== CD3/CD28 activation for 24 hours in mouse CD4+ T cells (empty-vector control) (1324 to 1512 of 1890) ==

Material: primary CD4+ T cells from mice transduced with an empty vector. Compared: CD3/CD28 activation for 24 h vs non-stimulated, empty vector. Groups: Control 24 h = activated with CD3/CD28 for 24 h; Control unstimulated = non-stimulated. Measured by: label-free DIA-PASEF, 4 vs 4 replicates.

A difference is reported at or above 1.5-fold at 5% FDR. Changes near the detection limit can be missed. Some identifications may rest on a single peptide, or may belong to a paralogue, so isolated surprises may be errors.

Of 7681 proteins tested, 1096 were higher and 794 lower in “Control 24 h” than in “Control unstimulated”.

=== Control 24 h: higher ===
Ghdc (GH3 domain-containing protein): 1.7x, q=0.002; Mef2c (Myocyte enhancer factor 2C): 1.7x, q=0.02; Zmpste24 (CAAX prenyl protease 1 homolog): 1.7x, q=5e-07; Pnpla7 (Patatin-like phospholipase domain-containing protein 7): 1.7x, q=0.001; Mat2a (S-adenosylmethionine synthase isoform type-2): 1.7x, q=1e-07; Cyb5b (Cytochrome b5 type B): 1.7x, q=6e-06; Nrn1 (Neuritin): 1.7x, q=0.001; Far1 (Fatty acyl-CoA reductase 1): 1.7x, q=6e-08; Bag3 (BAG family molecular chaperone regulator 3): 1.7x, q=0.01; Slc7a6os (Probable RNA polymerase II nuclear localization protein SLC7A6OS): 1.7x, q=3e-06; B3galt4 (Beta-1,3-galactosyltransferase 4): 1.7x, q=0.002; Abhd5 (1-acylglycerol-3-phosphate O-acyltransferase ABHD5): 1.7x, q=0.03; Specc1l (Cytospin-A): 1.7x, q=0.0006; Ube2j2 (Ubiquitin-conjugating enzyme E2 J2): 1.7x, q=3e-05; Tmem143 (Transmembrane protein 143): 1.7x, q=0.03.
Polr3h (DNA-directed RNA polymerase III subunit RPC8): 1.7x, q=0.004; Plgrkt (Plasminogen receptor (KT)): 1.7x, q=6e-05; Hgh1 (Protein HGH1 homolog): 1.7x, q=6e-06; Retreg1 (Reticulophagy regulator 1): 1.7x, q=0.002; Gls (Glutaminase kidney isoform, mitochondrial): 1.7x, q=1e-07; Lcp2 (Lymphocyte cytosolic protein 2): 1.7x, q=6e-08; Slc25a40 (Mitochondrial glutathione transporter SLC25A40): 1.7x, q=2e-05; Gpat4 (Glycerol-3-phosphate acyltransferase 4): 1.7x, q=0.0002; Sec61g (Protein transport protein Sec61 subunit gamma): 1.6x, q=1e-05; Polr3d (DNA-directed RNA polymerase III subunit RPC4): 1.6x, q=6e-05; Ugcg (Ceramide glucosyltransferase): 1.6x, q=2e-05; Gfm1 (Elongation factor G, mitochondrial): 1.6x, q=1e-07; Sqle (Squalene monooxygenase): 1.6x, q=8e-07; Tma16 (Translation machinery-associated protein 16): 1.6x, q=0.0004; Mars2 (Methionine--tRNA ligase, mitochondrial): 1.6x, q=6e-07.
Nop10 (H/ACA ribonucleoprotein complex subunit 3): 1.6x, q=6e-07; Tmem41a (Transmembrane protein 41A): 1.6x, q=0.0007; Nsun5 (28S rRNA (cytosine-C(5))-methyltransferase): 1.6x, q=4e-06; Desi1 (Desumoylating isopeptidase 1): 1.6x, q=0.001; Ddost (Dolichyl-diphosphooligosaccharide--protein glycosyltransferase 48 kDa subunit): 1.6x, q=7e-08; Eogt (EGF domain-specific O-linked N-acetylglucosamine transferase): 1.6x, q=0.0003; Ctdnep1 (CTD nuclear envelope phosphatase 1): 1.6x, q=2e-05; Fbxl6 (F-box/LRR-repeat protein 6): 1.6x, q=0.0002; mt-Co3 (Cytochrome c oxidase subunit 3): 1.6x, q=0.003; Pwp2 (Periodic tryptophan protein 2 homolog): 1.6x, q=1e-07; Mtf1 (Metal regulatory transcription factor 1): 1.6x, q=0.05; Abhd16a (Phosphatidylserine lipase ABHD16A): 1.6x, q=0.0001; Gnptab (N-acetylglucosamine-1-phosphotransferase subunits alpha/beta): 1.6x, q=0.0008; Stk3 (Serine/threonine-protein kinase 3): 1.6x, q=0.0004; Rrp7a (Ribosomal RNA-processing protein 7 homolog A): 1.6x, q=5e-07.
Timm29 (Mitochondrial import inner membrane translocase subunit Tim29): 1.6x, q=1e-06; Csnk1d (Casein kinase I isoform delta): 1.6x, q=9e-07; Gabarapl1 (Gamma-aminobutyric acid receptor-associated protein-like 1): 1.6x, q=0.0003; Mocs3 (Adenylyltransferase and sulfurtransferase MOCS3): 1.6x, q=5e-06; Adck1 (AarF domain-containing protein kinase 1): 1.6x, q=2e-05; Dnajc1 (DnaJ homolog subfamily C member 1): 1.6x, q=1e-07; Tefm (Transcription elongation factor, mitochondrial): 1.6x, q=6e-06; Dhdds (Dehydrodolichyl diphosphate synthase complex subunit Dhdds): 1.6x, q=7e-06; Hspa5 (Endoplasmic reticulum chaperone BiP): 1.6x, q=2e-06; Dgke (Diacylglycerol kinase epsilon): 1.6x, q=0.0007; Dnajc15 (DnaJ homolog subfamily C member 15): 1.6x, q=7e-07; Slc30a6 (Zinc transporter 6): 1.6x, q=4e-05; Timm22 (Mitochondrial import inner membrane translocase subunit Tim22): 1.6x, q=2e-06; Ebi3 (Interleukin-27 subunit beta): 1.6x, q=0.04; Pex16 (Peroxisomal membrane protein PEX16): 1.6x, q=1e-06.
Gas2l3 (GAS2-like protein 3): 1.6x, q=9e-05; H2ac20/Hist2h2aa1 (Histone H2A type 2-C): 1.6x, q=0.05; Dnajc11 (DnaJ homolog subfamily C member 11): 1.6x, q=2e-06; Xxylt1 (Xyloside xylosyltransferase 1): 1.6x, q=1e-05; Slc25a15 (Mitochondrial ornithine transporter 1): 1.6x, q=2e-05; Chchd7 (Coiled-coil-helix-coiled-coil-helix domain-containing protein 7): 1.6x, q=0.03; Tvp23b (Golgi apparatus membrane protein TVP23 homolog B): 1.6x, q=0.0002; Ccne1 (G1/S-specific cyclin-E1): 1.6x, q=0.001; Tmem167b (Protein kish-B): 1.6x, q=4e-05; Bms1 (BMS1 homolog, ribosome assembly protein (Yeast)): 1.6x, q=4e-07; Abcb6 (ATP-binding cassette sub-family B member 6): 1.6x, q=0.004; Baz1a (Bromodomain adjacent to zinc finger domain 1A): 1.6x, q=4e-07; Maoa (Amine oxidase [flavin-containing] A): 1.6x, q=1e-05; Fam8a1 (Family with sequence similarity 8, member A1): 1.6x, q=0.003; Wdr36 (WD repeat domain 36): 1.6x, q=2e-07.
Nagpa (N-acetylglucosamine-1-phosphodiester alpha-N-acetylglucosaminidase): 1.6x, q=2e-05; Nceh1 (Neutral cholesterol ester hydrolase 1): 1.6x, q=9e-07; Emc1 (ER membrane protein complex subunit 1): 1.6x, q=6e-07; Tapt1 (Transmembrane anterior posterior transformation protein 1): 1.6x, q=1e-06; Entpd4 (Ectonucleoside triphosphate diphosphohydrolase 4): 1.6x, q=0.003; Utp4 (U3 small nucleolar RNA-associated protein 4 homolog): 1.6x, q=1e-06; Dnmt3a (DNA (cytosine-5)-methyltransferase 3A): 1.6x, q=8e-08; Pnpla2 (Patatin-like phospholipase domain-containing protein 2): 1.6x, q=0.009; Pcyox1l (Prenylcysteine oxidase 1-like): 1.6x, q=3e-06; Mea1 (Male-enhanced antigen 1): 1.6x, q=0.04; Wdr3 (WD repeat-containing protein 3): 1.6x, q=2e-07; Pigu (GPI-anchor transamidase component PIGU): 1.6x, q=2e-05; Ddx21 (Nucleolar RNA helicase 2): 1.6x, q=1e-07; Pgrmc1 (Membrane-associated progesterone receptor component 1): 1.6x, q=3e-06; Bysl (Bystin): 1.6x, q=2e-07.
Asb6 (Ankyrin repeat and SOCS box protein 6): 1.6x, q=0.0001; Anapc11 (Anaphase-promoting complex subunit 11): 1.6x, q=0.01; Pdia6 (Protein disulfide-isomerase A6): 1.6x, q=1e-06; Sumf2 (Inactive C-alpha-formylglycine-generating enzyme 2): 1.6x, q=6e-07.

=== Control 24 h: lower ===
Cradd (Death domain-containing protein CRADD): 1.6x, q=0.0009; Tma7 (Translation machinery-associated protein 7): 1.6x, q=1e-05; Rps6ka4 (Ribosomal protein S6 kinase alpha-4): 1.6x, q=3e-06; Trafd1 (TRAF-type zinc finger domain-containing protein 1): 1.6x, q=1e-05; Inpp4b (phosphatidylinositol-3,4-bisphosphate 4-phosphatase): 1.6x, q=2e-06; Ncapg (Non-SMC condensin I complex, subunit G): 1.6x, q=9e-07; Ubr7 (Putative E3 ubiquitin-protein ligase UBR7): 1.6x, q=4e-06; Wbp2 (WW domain-binding protein 2): 1.6x, q=1e-06; S1pr4 (Sphingosine 1-phosphate receptor 4): 1.6x, q=0.008; Kmt2c (Histone-lysine N-methyltransferase 2C): 1.6x, q=0.004.
Tox (Thymocyte selection-associated high mobility group box protein TOX): 1.6x, q=0.003; Ikbke (Inhibitor of nuclear factor kappa-B kinase subunit epsilon): 1.6x, q=2e-05; Tradd (Tumor necrosis factor receptor type 1-associated DEATH domain protein): 1.6x, q=1e-05; Akr1a1 (Aldo-keto reductase family 1 member A1): 1.6x, q=1e-07; Gigyf1 (GRB10-interacting GYF protein 1): 1.6x, q=9e-05; Psip1 (PC4 and SFRS1-interacting protein): 1.6x, q=3e-07; Elf2 (ETS-related transcription factor Elf-2): 1.6x, q=2e-05; Tsc22d4 (TSC22 domain family protein 4): 1.6x, q=6e-07; Tbc1d22b (TBC1 domain family, member 22B): 1.6x, q=5e-05; Csk (Tyrosine-protein kinase CSK): 1.6x, q=2e-07.
Nr3c1 (Glucocorticoid receptor): 1.6x, q=5e-07; Arrb1 (Beta-arrestin-1): 1.6x, q=6e-05; Osbpl5 (Oxysterol-binding protein-related protein 5): 1.6x, q=0.005; Lgals3bp (Galectin-3-binding protein): 1.6x, q=2e-07; Gpi (Glucose-6-phosphate isomerase): 1.6x, q=1e-07; Ssh2 (Protein phosphatase Slingshot homolog 2): 1.6x, q=0.007; Trim21 (RING-type E3 ubiquitin transferase): 1.6x, q=7e-05; Taf15 (TAF15 RNA polymerase II, TATA box binding protein (TBP)-associated factor): 1.6x, q=3e-06; Ccnb2 (G2/mitotic-specific cyclin-B2): 1.6x, q=6e-06; Isoc1 (Isochorismatase domain-containing protein 1): 1.6x, q=5e-07.
Ube2l3 (Ubiquitin-conjugating enzyme E2 L3): 1.6x, q=2e-07; Ube2n (Ubiquitin-conjugating enzyme E2 N): 1.6x, q=6e-06; Hmgb3 (High mobility group protein B3): 1.6x, q=9e-06; Cbx3 (Chromobox protein homolog 3): 1.6x, q=2e-06; Sri (Sorcin): 1.6x, q=9e-06; Tmem154 (Transmembrane protein 154): 1.6x, q=0.03; Psmb9 (Proteasome subunit beta): 1.6x, q=1e-06; Agfg2 (Arf-GAP domain and FG repeat-containing protein 2): 1.6x, q=3e-05; Atg3 (Ubiquitin-like-conjugating enzyme ATG3): 1.6x, q=2e-06; Lime1 (Lck-interacting transmembrane adapter 1): 1.6x, q=4e-05.
Arhgdia (Rho GDP-dissociation inhibitor 1): 1.6x, q=2e-07; Ahnak (AHNAK nucleoprotein (desmoyokin)): 1.6x, q=5e-07; Cep19 (Centrosomal protein of 19 kDa): 1.6x, q=0.01; Ppp3cc (Serine/threonine-protein phosphatase 2B catalytic subunit gamma isoform): 1.6x, q=0.002; Uvssa (UV-stimulated scaffold protein A): 1.6x, q=0.003; Fam53b (Protein FAM53B): 1.6x, q=0.009; Slc44a2 (Choline transporter-like protein 2): 1.6x, q=3e-05; Galk1 (Galactokinase): 1.6x, q=2e-05; Gla (Alpha-galactosidase A): 1.6x, q=0.008; Lfng (Beta-1,3-N-acetylglucosaminyltransferase lunatic fringe): 1.6x, q=0.003.
Ldhb (L-lactate dehydrogenase B chain): 1.6x, q=3e-07; Tinf2 (TERF1-interacting nuclear factor 2): 1.6x, q=0.0009; Phpt1 (14 kDa phosphohistidine phosphatase): 1.6x, q=2e-05; Cndp2 (Cytosolic non-specific dipeptidase): 1.6x, q=1e-07; Pqbp1 (Polyglutamine-binding protein 1): 1.6x, q=0.0006; Ostf1 (Osteoclast-stimulating factor 1): 1.6x, q=1e-07; Cep350 (Centrosome-associated protein 350): 1.6x, q=0.0001; Polh (DNA polymerase eta): 1.5x, q=0.01; Gimap8 (GTPase IMAP family member 8): 1.5x, q=1e-07; Adprh (ADP-ribosylhydrolase ARH1): 1.5x, q=2e-07.
Xpa (DNA repair protein complementing XP-A cells homolog): 1.5x, q=1e-05; Ptgr2 (Prostaglandin reductase 2): 1.5x, q=5e-06; Dek (Protein DEK): 1.5x, q=5e-06; Nanp (N-acylneuraminate-9-phosphatase): 1.5x, q=3e-05; Ankrd54 (Ankyrin repeat domain-containing protein 54): 1.5x, q=0.01; Ampd3 (AMP deaminase 3): 1.5x, q=0.01; Pygb (Glycogen phosphorylase, brain form): 1.5x, q=3e-07; Gng5 (Guanine nucleotide-binding protein G(I)/G(S)/G(O) subunit gamma-5): 1.5x, q=0.003; Hp1bp3 (Heterochromatin protein 1-binding protein 3): 1.5x, q=9e-07; Ticrr (Treslin): 1.5x, q=0.0002.
Tubb1 (Tubulin beta-1 chain): 1.5x, q=0.04; Max (Protein max): 1.5x, q=1e-05; Ptpn12 (Tyrosine-protein phosphatase non-receptor type 12): 1.5x, q=0.0001; Arhgap26 (Rho GTPase-activating protein 26): 1.5x, q=0.02; Lypla2 (Acyl-protein thioesterase 2): 1.5x, q=2e-05; Dffa (DNA fragmentation factor subunit alpha): 1.5x, q=3e-06; Zzef1 (Zinc finger, ZZ-type with EF hand domain 1): 1.5x, q=6e-06; Pip4k2a (Phosphatidylinositol 5-phosphate 4-kinase type-2 alpha): 1.5x, q=1e-06; Msh2 (DNA mismatch repair protein Msh2): 1.5x, q=2e-07; Filip1l (Filamin A interacting protein 1-like): 1.5x, q=0.002.
Plcl2 (Inactive phospholipase C-like protein 2): 1.5x, q=1e-05; Cript (Cysteine-rich PDZ-binding protein): 1.5x, q=0.004; Bcl11b (B-cell lymphoma/leukemia 11B): 1.5x, q=1e-05; Fanci (Fanconi anemia group I protein homolog): 1.5x, q=3e-07; Irf2 (Interferon regulatory factor 2): 1.5x, q=0.002; Fabp5 (Fatty acid-binding protein 5): 1.5x, q=1e-06; Apeh (Acylamino-acid-releasing enzyme): 1.5x, q=7e-07; Fam221a (Protein FAM221A): 1.5x, q=0.002; Prkacb (cAMP-dependent protein kinase catalytic subunit beta): 1.5x, q=3e-07; Kif15 (Kinesin-like protein KIF15): 1.5x, q=3e-07.
Ccs (Copper chaperone for superoxide dismutase): 1.5x, q=2e-06; Mgarp (Protein MGARP): 1.5x, q=0.002; Pgpep1 (Pyroglutamyl-peptidase 1): 1.5x, q=0.006; Sh2d1a (SH2 domain-containing protein 1A): 1.5x, q=5e-07; Ubxn7 (UBX domain-containing protein 7): 1.5x, q=5e-07.